**Free fatty acids in purified spinal cord myelin from wild-type mice at postnatal day 21**

Myelin was isolated by subcellular fractionation from the lumbosacral spinal cord of wild-type control mice at postnatal day 21, a time of active myelination. A targeted LC-MS/MS panel measured non-esterified (free) fatty acids in these preparations. The samples belong to a study of how the protease-activated receptors PAR1 and PAR2, which respond to serine proteases such as kallikrein 6, influence myelin lipid metabolism.

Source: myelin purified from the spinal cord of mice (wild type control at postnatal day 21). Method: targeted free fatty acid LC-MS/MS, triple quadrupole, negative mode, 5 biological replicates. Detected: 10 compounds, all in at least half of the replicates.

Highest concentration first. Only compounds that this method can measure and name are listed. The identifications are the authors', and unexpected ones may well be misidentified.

- Oleic acid
- Stearic acid
- Palmitic acid
- Arachidonic acid
- DHA
- Linoleic acid
- Palmitoleic acid
- Myristic acid
- EPA
- Linolenic acid [found in 4 of 5]

Oleic acid is the most abundant free fatty acid measured, followed by stearic and palmitic acid. Arachidonic acid and DHA are also prominent, consistent with the polyunsaturated fatty acids that are abundant in nervous tissue membranes. Free fatty acid levels can also be raised by lipolysis during tissue handling.